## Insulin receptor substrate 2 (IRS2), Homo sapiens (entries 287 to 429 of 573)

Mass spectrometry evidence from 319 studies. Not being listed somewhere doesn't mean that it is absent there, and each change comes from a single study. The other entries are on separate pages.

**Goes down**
  erdafitinib-resistant vs parental [human JMSU1 bladder cancer cells]: 1.8-fold (n=3)
  differentiation day 1 (24 h) vs proliferating myoblasts (day -1) [immortalized human KM155C25 skeletal muscle satellite cells]: 1.8-fold (n=3)
  differentiation day 2 (48 h) vs proliferating myoblasts (day -1) [immortalized human KM155C25 skeletal muscle satellite cells]: 2.9-fold (n=3)
  differentiation day 3 (72 h) vs proliferating myoblasts (day -1) [immortalized human KM155C25 skeletal muscle satellite cells]: 3.2-fold (n=3)
  differentiation day 4 (96 h) vs proliferating myoblasts (day -1) [immortalized human KM155C25 skeletal muscle satellite cells]: 3.2-fold (n=3)
  lymphocyte-rich hepatocellular carcinoma vs adjacent normal tissue [formalin-fixed paraffin-embedded liver tissue from patients with hepatocellular carcinoma]: 1.8-fold (n=13)
  LNCaP prostate cancer cells vs benign RWPE-1 cells, both in MEM [human LNCaP prostate cancer cells vs human RWPE-1 benign prostate epithelial cells]: 2.7-fold (n=3)
  radioresistant vs parental (radiosensitive) [human MDA-MB-231 triple-negative breast cancer cells]: 2.6-fold (n=3)
  doxycycline-induced EWSR1-FLI1 knockdown vs untreated [human MHH-ES-1 Ewing sarcoma cells with doxycycline-inducible EWSR1-FLI1 shRNA]: 2.3-fold (n=3)
  100 nM crenolanib vs DMSO control [extracellular vesicles secreted by human MOLM-14 acute myeloid leukemia cells]: 1.4-fold (n=3)
  10 nM crenolanib plus 50 nM HPI-1 vs DMSO control [extracellular vesicles secreted by human MOLM-14 acute myeloid leukemia cells]: 1.4-fold (n=3)
  3 nM carfilzomib (16 h) vs DMSO [human OPM2 multiple myeloma cells]: 2.4-fold (n=3)
  500 nM brequinar (7 days) vs DMSO [human PaTu-8902 pancreatic cancer cells]: 1.4-fold (n=3)
  day 18 vs day 0 of neuronal induction, 3D culture [human ReNcell neural stem cells differentiated into neurons]: 1.6-fold (n=2)
  palbociclib alone (enlarged) vs palbociclib plus Torin1 for 6 days [human RPE1 cells arrested in G1 with palbociclib]: 2.6-fold (n=3)
  enlarged cells vs contact-inhibited cells, both in palbociclib for 6 days [human RPE1 cells arrested in G1 with palbociclib]: 1.6-fold (n=3)
  heterozygous USP7 knockout vs wild type, undifferentiated [human SH-SY5Y neuroblastoma cells]: 2.6-fold (n=3)
  retinoic acid in 10% FBS for 6 days vs undifferentiated [human SH-SY5Y neuroblastoma cells]: 1.9-fold (n=3)
  doxycycline-induced EWSR1-FLI1 knockdown vs untreated [human SK-ES-1 Ewing sarcoma cells with doxycycline-inducible EWSR1-FLI1 shRNA]: 1.5-fold (n=3)
  doxycycline-induced EWSR1-FLI1 knockdown vs untreated [human TC-32 Ewing sarcoma cells with doxycycline-inducible EWSR1-FLI1 shRNA]: 2.4-fold (n=3)
  40 nM bis-HTE-dd-cGAMP for 18 h vs untreated [human THP-1 monocytic cells]: 2-fold (n=4)
  PMA-differentiated M0 macrophages vs undifferentiated THP-1 monocytes [PMA-differentiated human THP-1 macrophages vs human THP-1 cells]: 1.9-fold (n=3)
  1 nM R1881 for 28 h vs DMSO [human VCaP prostate cancer cells after 2 days in hormone-deprived medium]: 1.6-fold (n=3)

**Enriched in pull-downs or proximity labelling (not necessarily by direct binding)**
  PLK1-3HA pull-down vs control pull-down [anti-HA pull-downs from human cultured cells arrested in mitosis with nocodazole and treated with BI-2536]: quantified only in PLK1-3HA (n=6)
  UXT BioID vs EGFP BioID, with FBS [streptavidin pull-downs of BioID-labelled proteins from human Flp-In T-REx 293 cells]: 2.4-fold (n=3)
  GFP-METTL9 pull-down vs GFP alone [GFP-Trap pull-downs from human HEK-293 T-REx Flp-In cells]: quantified only in GFP-METTL9 (n=3)
  wild-type HA-N-MYC pull-down vs control pull-down [anti-HA pull-downs from human HEK293 cells]: quantified only in WT N-MYC (n=2)
  P44L HA-N-MYC pull-down vs control pull-down [anti-HA pull-downs from human HEK293 cells]: quantified only in P44L N-MYC (n=2)
  TurboID-SCAPER pull-down vs untagged cells, both with combretastatin A4 [streptavidin pull-downs of biotinylated proteins from human Flp-In T-REx HEK293 cells]: quantified only in SCAPER CA4 (n=2)
  HA-miniTurboID-DPP9 S730A pull-down vs cells without bait, both with thapsigargin [streptavidin pull-downs of biotinylated proteins from human HEK293 DPP9 knockout Flp-In T-REx cells]: quantified only in mTB-DPP9 S730A bait (n=2)
  GlcNAz labeling vs no GlcNAz [GlcNAz click-chemistry pull-downs from human HEK293T cells]: 5.9-fold (n=3)
  HDAC1-BirA* pull-down vs BirA*-NLS [streptavidin pull-downs from human HEK293T cells transiently expressing BirA* fusion proteins]: quantified only in HDAC1 bait (n=3)
  APEX2-SEC12 vs APEX2 alone, in TECPR2 mutant cells [human 293T cells expressing APEX2 alone or APEX2-tagged ER exit site components]: 19-fold (n=4)
  APEX2-SEC13 vs APEX2 alone, in TECPR2 mutant cells [human 293T cells expressing APEX2 alone or APEX2-tagged ER exit site components]: 34-fold (n=4)
  APEX2-SEC16A vs APEX2 alone, in TECPR2 mutant cells [human 293T cells expressing APEX2 alone or APEX2-tagged ER exit site components]: 32-fold (n=4)
  APEX2-SEC23A vs APEX2 alone, in TECPR2 mutant cells [human 293T cells expressing APEX2 alone or APEX2-tagged ER exit site components]: 12-fold (n=4); this study has 3 more such comparisons
  BirA-YAP pull-down vs BirA empty [streptavidin BioID pull-downs from human LX-2 hepatic stellate cells]: quantified only in BirA-YAP (n=3)
  BirA-TAZ pull-down vs BirA empty [streptavidin BioID pull-downs from human LX-2 hepatic stellate cells]: quantified only in BirA-TAZ (n=3)
  CXXC1 pull-down vs IgG control [anti-IgG, anti-CXXC1 and anti-SETD1 immunoprecipitations from human multiple myeloma cells]: quantified only in CXXC1 IP (n=4)
  BirA-KINDLIN3 vs wild type, both with biotin [streptavidin pull-downs from human NB4 promyelocytic leukemia cells differentiated with ATRA for 7 days]: 5.3-fold (n=3)

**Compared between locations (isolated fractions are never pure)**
  fibroblasts vs iPSCs [Homo sapiens]: 1.8-fold higher (n=3)
  foreskin fibroblasts vs HS980 embryonic stem cells [Homo sapiens]: 1.5-fold higher (n=3)
  HLE cells vs PH5CH hepatocytes [Homo sapiens]: 7.7-fold lower (n=3)
  hiPS cells vs HEK293 cells, both carrying inducible KRAB-dCas9 [Homo sapiens]: 2.5-fold lower (n=3)
  KURAMOCHI vs OVSAHO cells [Homo sapiens]: quantified only in OVSAHO (n=6)
  MoVes vs small EVs [extracellular vesicles from human MDA-MB-231 breast cancer cells]: 1.9-fold lower (n=3)

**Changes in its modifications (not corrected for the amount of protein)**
  S1100 phosphorylation (Q9Y4H2): CRP-XL (10 µg/ml, 5 min) vs resting [washed blood platelets from healthy adult volunteers]: 1.4-fold higher (n=5)
  S1100 phosphorylation (Q9Y4H2): MRTX1257 (24 h) vs DMSO [human NCI-H358 lung cancer cells]: 2.4-fold lower (n=4)
  S1100 phosphorylation (Q9Y4H2): MRTX1257 (72 h) vs DMSO [human NCI-H358 lung cancer cells]: 1.5-fold lower (n=4)
  S1100 phosphorylation (Q9Y4H2): cisplatin for 24 h vs untreated, V5 control cells [human OVCAR5 ovarian cancer cells]: 1.9-fold lower (n=4)
  S1100 phosphorylation (Q9Y4H2): cisplatin for 24 h vs untreated, V5-CT45 cells [human OVCAR5 ovarian cancer cells]: 3.5-fold lower (n=4)
  S1100 phosphorylation (Q9Y4H2): DYRK1B-SFB overexpression (doxycycline, 36 h) vs DYRK1B control line [human RPE1 epithelial cells]: 1.6-fold higher (n=2)
  S1100 phosphorylation (Q9Y4H2): DYRK1A(WT)-SFB overexpression vs parental [human RPE-1 retinal pigment epithelial cells]: 1.5-fold higher (n=4)
  S1100 phosphorylation (Q9Y4H2): kinase-dead DYRK1A(K188R)-SFB vs wild-type DYRK1A-SFB overexpression [human RPE-1 retinal pigment epithelial cells]: 1.4-fold lower (n=4)
  S1100 phosphorylation (Q9Y4H2): 1 day vs 0 min of differentiation [human pluripotent stem cells differentiating into cerebral organoids]: 1.4-fold lower (n=4)
  S1100 phosphorylation (Q9Y4H2): 4 days vs 0 min of differentiation [human pluripotent stem cells differentiating into cerebral organoids]: 1.6-fold lower (n=4)
  S1148 phosphorylation (Q9Y4H2): 10 µM ALGERNON (72 h) vs untreated [human U251 glioblastoma cells]: 2.7-fold higher (n=4)
  S1149 phosphorylation (Q9Y4H2): hypoxia and glucose deprivation vs normoxia and glucose-replete [human 5637 bladder cancer cells]: 3.9-fold higher (n=3)
  S1149 phosphorylation (Q9Y4H2): cisplatin for 24 h vs untreated, V5 control cells [human OVCAR5 ovarian cancer cells]: 7.1-fold higher (n=4)
  S1149 phosphorylation (Q9Y4H2): cisplatin for 24 h vs untreated, V5-CT45 cells [human OVCAR5 ovarian cancer cells]: 2.4-fold higher (n=4)
  S1149 phosphorylation (Q9Y4H2): 2 µM rosiglitazone vs solvent control [differentiated human SGBS adipocytes at day 12]: 3.3-fold lower (n=4)
  S1149 phosphorylation (Q9Y4H2): differentiated adipocytes (solvent) vs preadipocytes [differentiated human SGBS adipocytes at day 12 vs human SGBS preadipocytes]: 8.5-fold higher (n=4)
  S1162 phosphorylation (Q9Y4H2): 10% serum (10 min) vs untreated [human cardiac myocytes (HCM) in culture]: 2.9-fold lower (n=4)
  S1162 phosphorylation (Q9Y4H2): 10% serum (10 min) vs untreated [human HaCaT cells]: 7.9-fold lower (n=4)
  S1162 phosphorylation (Q9Y4H2): 10% serum (10 min) vs untreated [human ML-1 cells]: 2.4-fold lower (n=4)
  S1162 phosphorylation (Q9Y4H2): cisplatin for 24 h vs untreated, V5 control cells [human OVCAR5 ovarian cancer cells]: 1.8-fold higher (n=4)
  S1162 phosphorylation (Q9Y4H2): cisplatin for 24 h vs untreated, V5-CT45 cells [human OVCAR5 ovarian cancer cells]: 2.2-fold higher (n=4)
  S1162 phosphorylation (Q9Y4H2): 2 µM rosiglitazone vs solvent control [differentiated human SGBS adipocytes at day 12]: 3.3-fold lower (n=4)
  S1162 phosphorylation (Q9Y4H2): differentiated adipocytes (solvent) vs preadipocytes [differentiated human SGBS adipocytes at day 12 vs human SGBS preadipocytes]: 3.9-fold higher (n=4)
  S1162 phosphorylation (Q9Y4H2): 4 days vs 0 min of differentiation [human pluripotent stem cells differentiating into cerebral organoids]: 1.7-fold lower (n=4)
  S1162 phosphorylation (Q9Y4H2): 10 µM ALGERNON (72 h) vs untreated [human U251 glioblastoma cells]: 2.6-fold higher (n=4)
  S1174 phosphorylation (Q9Y4H2): 24 h after ionizing irradiation vs not irradiated, scrambled shRNA [human ACHN kidney cancer cells with scrambled shRNA]: 4.4-fold lower (n=4)
  S1174 phosphorylation (Q9Y4H2): 10% serum (10 min) vs untreated [human cardiac myocytes (HCM) in culture]: 8.3-fold higher (n=4)
  S1174 phosphorylation (Q9Y4H2): 10% serum (10 min) vs untreated [human DLD-1 cells]: 39-fold higher (n=4)
  S1174 phosphorylation (Q9Y4H2): 10% serum (10 min) vs untreated [human HaCaT cells]: 59-fold higher (n=4)
  S1174 phosphorylation (Q9Y4H2): erdafitinib-resistant vs parental [human JMSU1 bladder cancer cells]: 14-fold higher (n=3)
  S1174 phosphorylation (Q9Y4H2): 10% serum (10 min) vs untreated [human MIA PaCa-2 cells]: 2.4-fold higher (n=4)
  S1174 phosphorylation (Q9Y4H2): 10% serum (10 min) vs untreated [human ML-1 cells]: 4-fold higher (n=4)
  S1174 phosphorylation (Q9Y4H2): SCF (8 min) vs untreated [human skin-derived mast cells cultured from skin]: quantified only in SCF 8 min (n=3)
  S1174 phosphorylation (Q9Y4H2): SCF (8 min) vs untreated [human skin-derived mast cells cultured from foreskin tissue]: quantified only in SCF 8 min (n=3)
  S1176 phosphorylation (Q9Y4H2): hypoxia and glucose deprivation vs normoxia and glucose-replete [human 5637 bladder cancer cells]: 1.7-fold higher (n=3)
  S1176 phosphorylation (Q9Y4H2): CRP-XL (10 µg/ml, 5 min) vs resting [washed blood platelets from healthy adult volunteers]: 1.4-fold lower (n=5)
  S1176 phosphorylation (Q9Y4H2): MRTX1257 (24 h) vs DMSO [human NCI-H358 lung cancer cells]: 1.9-fold lower (n=4)
  S1176 phosphorylation (Q9Y4H2): Salmonella infection for 2 h vs 30 min [human HCT116 cells]: 1.5-fold higher (n=3)
  S1176 phosphorylation (Q9Y4H2): erdafitinib-resistant vs parental [human JMSU1 bladder cancer cells]: 9.4-fold lower (n=3)
  S1176 phosphorylation (Q9Y4H2): lapatinib (24 h) vs DMSO [human OE19 oesophageal adenocarcinoma cells]: 2-fold higher (n=3)
  S1176 phosphorylation (Q9Y4H2): DYRK1A(WT)-SFB overexpression vs parental [human RPE-1 retinal pigment epithelial cells]: 1.6-fold higher (n=4)
  S1176 phosphorylation (Q9Y4H2): kinase-dead DYRK1A(K188R)-SFB vs wild-type DYRK1A-SFB overexpression [human RPE-1 retinal pigment epithelial cells]: 1.5-fold lower (n=4)
  S1176 phosphorylation (Q9Y4H2): 2 µM rosiglitazone vs solvent control [differentiated human SGBS adipocytes at day 12]: 2.5-fold lower (n=4)
  S1181 phosphorylation (Q9Y4H2): 4 days vs 0 min of differentiation [human pluripotent stem cells differentiating into cerebral organoids]: 2.6-fold lower (n=4)
  S1181 phosphorylation (Q9Y4H2): 8 days vs 0 min of differentiation [human pluripotent stem cells differentiating into cerebral organoids]: 1.9-fold lower (n=4)
  S1185 phosphorylation (Q9Y4H2): CRP-XL (10 µg/ml, 5 min) vs resting [washed blood platelets from healthy adult volunteers]: 1.8-fold higher (n=5)
  S1203 phosphorylation (Q9Y4H2): MRTX1257 (24 h) vs DMSO [human NCI-H358 lung cancer cells]: 2-fold lower (n=4)
  S1203 phosphorylation (Q9Y4H2): MRTX1257 (72 h) vs DMSO [human NCI-H358 lung cancer cells]: 1.4-fold lower (n=4)
  S1203 phosphorylation (Q9Y4H2): 10% serum (10 min) vs untreated [human ML-1 cells]: 1.5-fold higher (n=4)
  S1203 phosphorylation (Q9Y4H2): DYRK1A(WT)-SFB overexpression vs parental [human RPE-1 retinal pigment epithelial cells]: 1.5-fold higher (n=4)
  S1203 phosphorylation (Q9Y4H2): kinase-dead DYRK1A(K188R)-SFB vs wild-type DYRK1A-SFB overexpression [human RPE-1 retinal pigment epithelial cells]: 1.5-fold lower (n=4)
  S1203 phosphorylation (Q9Y4H2): 2 µM rosiglitazone vs solvent control [differentiated human SGBS adipocytes at day 12]: 1.9-fold lower (n=4)
  S1203 phosphorylation (Q9Y4H2): differentiated adipocytes (solvent) vs preadipocytes [differentiated human SGBS adipocytes at day 12 vs human SGBS preadipocytes]: 2.9-fold higher (n=4)
  S1203 phosphorylation (Q9Y4H2): 4 days vs 0 min of differentiation [human pluripotent stem cells differentiating into cerebral organoids]: 1.5-fold lower (n=4)
  S3 phosphorylation (Q9Y4H2): Salmonella infection (30 min) vs uninfected [human HCT116 cells]: 1.8-fold lower (n=3)
  S304 phosphorylation (Q9Y4H2): differentiated adipocytes (solvent) vs preadipocytes [differentiated human SGBS adipocytes at day 12 vs human SGBS preadipocytes]: 3.1-fold higher (n=4)
  S306 phosphorylation (Q9Y4H2): hypoxia and glucose deprivation vs normoxia and glucose-replete [human 5637 bladder cancer cells]: 1.9-fold higher (n=3)
  S306 phosphorylation (Q9Y4H2): cardiac progenitor cell EVs (30 min) vs PBS [human HMEC-1 microvascular endothelial cells]: 1.6-fold higher (n=3)
  S306 phosphorylation (Q9Y4H2): 500 nM HSND80 (4 h) vs DMSO [human MDA-MB-231 breast cancer cells]: 4.1-fold lower (n=4)
  S306 phosphorylation (Q9Y4H2): cisplatin for 24 h vs untreated, V5 control cells [human OVCAR5 ovarian cancer cells]: 1.7-fold higher (n=4)
  S306 phosphorylation (Q9Y4H2): differentiated adipocytes (solvent) vs preadipocytes [differentiated human SGBS adipocytes at day 12 vs human SGBS preadipocytes]: 3.2-fold higher (n=4)
  S306 phosphorylation (Q9Y4H2): LB-100 (4 µM, 12 h) vs untreated [human SW-480 colorectal adenocarcinoma cells]: 2.2-fold higher (n=4)
  S308 phosphorylation (Q9Y4H2): differentiated adipocytes (solvent) vs preadipocytes [differentiated human SGBS adipocytes at day 12 vs human SGBS preadipocytes]: 3.1-fold higher (n=4)
  S309 phosphorylation (Q9Y4H2): 1Ins analog (10 nM, 15 min) vs unstimulated [human SH-SY5Y neuroblastoma cells, serum-starved for 4 h]: quantified only in 1Ins analog (n=6)
  S346 phosphorylation (Q9Y4H2): CRP-XL (10 µg/ml, 5 min) vs resting [washed blood platelets from healthy adult volunteers]: 2.5-fold higher (n=5)
  S346 phosphorylation (Q9Y4H2): 10% serum (10 min) vs untreated [human HaCaT cells]: 12-fold higher (n=4)
  S346 phosphorylation (Q9Y4H2): 10% serum (10 min) vs untreated [human ML-1 cells]: 8.2-fold higher (n=4)
  S346 and/or T350 phosphorylation (Q9Y4H2): monkeypox virus infection (24 h) vs mock [human foreskin fibroblast HFF-1 cells]: 1.8-fold higher (n=5)
  S365 phosphorylation (Q9Y4H2): 10% serum (10 min) vs untreated [human cardiac myocytes (HCM) in culture]: 1.5-fold higher (n=4)
  S365 phosphorylation (Q9Y4H2): 10% serum (10 min) vs untreated [human DLD-1 cells]: 2.3-fold higher (n=4)
  S365 phosphorylation (Q9Y4H2): MRTX1257 (24 h) vs DMSO [human NCI-H358 lung cancer cells]: 2.3-fold lower (n=4)
  S365 phosphorylation (Q9Y4H2): MRTX1257 (72 h) vs DMSO [human NCI-H358 lung cancer cells]: 1.5-fold lower (n=4)
  S365 phosphorylation (Q9Y4H2): 10% serum (10 min) vs untreated [human HaCaT cells]: 70-fold higher (n=4)
  S365 phosphorylation (Q9Y4H2): 10% serum (10 min) vs untreated [human MIA PaCa-2 cells]: 1.5-fold higher (n=4)
  S365 phosphorylation (Q9Y4H2): 10% serum (10 min) vs untreated [human ML-1 cells]: 1.6-fold higher (n=4)
  S365 phosphorylation (Q9Y4H2): USP7 inhibitor (4 h) vs untreated [human retinal pigment epithelial cells]: 1.3-fold lower (n=2)
  S365 phosphorylation (Q9Y4H2): DYRK1A(WT)-SFB overexpression vs parental [human RPE-1 retinal pigment epithelial cells]: 1.8-fold higher (n=4)
  S365 phosphorylation (Q9Y4H2): LB-100 (4 µM, 12 h) vs untreated [human SW-480 colorectal adenocarcinoma cells]: 2.3-fold higher (n=4)
  S384 phosphorylation (Q9Y4H2): orthochromatic stage vs polychromatophilic stage [FACS-sorted erythroid cells from in vitro differentiation of human CD34+ hematopoietic stem and progenitor cells]: 3.1-fold higher (n=4)
  S384 phosphorylation (Q9Y4H2): Salmonella infection (30 min) vs uninfected [human HCT116 cells]: 2.4-fold lower (n=3)
  S384 phosphorylation (Q9Y4H2): 10% serum (10 min) vs untreated [human ML-1 cells]: 2.4-fold higher (n=4)
  S388 phosphorylation (Q9Y4H2): orthochromatic stage vs polychromatophilic stage [FACS-sorted erythroid cells from in vitro differentiation of human CD34+ hematopoietic stem and progenitor cells]: 3.8-fold higher (n=4)
  S388 phosphorylation (Q9Y4H2): monkeypox virus infection (24 h) vs mock [human foreskin fibroblast HFF-1 cells]: 1.8-fold lower (n=5)
  S388 phosphorylation (Q9Y4H2): cisplatin for 24 h vs untreated, V5-CT45 cells [human OVCAR5 ovarian cancer cells]: 1.7-fold higher (n=4)
  S388 phosphorylation (Q9Y4H2): DYRK1A(WT)-SFB overexpression vs parental [human RPE-1 retinal pigment epithelial cells]: 1.6-fold higher (n=4)
  S388 phosphorylation (Q9Y4H2): 10 µM ALGERNON (72 h) vs untreated [human U251 glioblastoma cells]: 2.1-fold higher (n=4)
  S388 and/or S391 phosphorylation (Q9Y4H2): ETC-159 (56 h) vs vehicle [orthotopic xenograft tumours of human HPAF-II pancreatic cancer cells in NSG mice]: 2.2-fold higher (n=5)
  S391 phosphorylation (Q9Y4H2): CRP-XL (10 µg/ml, 5 min) vs resting [washed blood platelets from healthy adult volunteers]: 1.3-fold lower (n=5)
  S391 phosphorylation (Q9Y4H2): orthochromatic stage vs polychromatophilic stage [FACS-sorted erythroid cells from in vitro differentiation of human CD34+ hematopoietic stem and progenitor cells]: 3.7-fold higher (n=4)
  S391 phosphorylation (Q9Y4H2): MRTX1257 (24 h) vs DMSO [human NCI-H358 lung cancer cells]: 1.4-fold lower (n=4)
  S391 phosphorylation (Q9Y4H2): MRTX1257 (72 h) vs DMSO [human NCI-H358 lung cancer cells]: 1.5-fold lower (n=4)
  S391 phosphorylation (Q9Y4H2): monkeypox virus infection (24 h) vs mock [human foreskin fibroblast HFF-1 cells]: 1.8-fold lower (n=5)
  S391 phosphorylation (Q9Y4H2): cisplatin for 24 h vs untreated, V5-CT45 cells [human OVCAR5 ovarian cancer cells]: 1.8-fold higher (n=4)
  S391 phosphorylation (Q9Y4H2): DYRK1A(WT)-SFB overexpression vs parental [human RPE-1 retinal pigment epithelial cells]: 1.4-fold higher (n=4)
  S391 phosphorylation (Q9Y4H2): kinase-dead DYRK1A(K188R)-SFB vs wild-type DYRK1A-SFB overexpression [human RPE-1 retinal pigment epithelial cells]: 1.4-fold lower (n=4)
  S391 phosphorylation (Q9Y4H2): SCF (8 min) vs untreated [human skin-derived mast cells cultured from skin]: 2.2-fold higher (n=3)
  S391 phosphorylation (Q9Y4H2): SCF (30 min) vs untreated [human skin-derived mast cells cultured from skin]: 2.3-fold higher (n=3)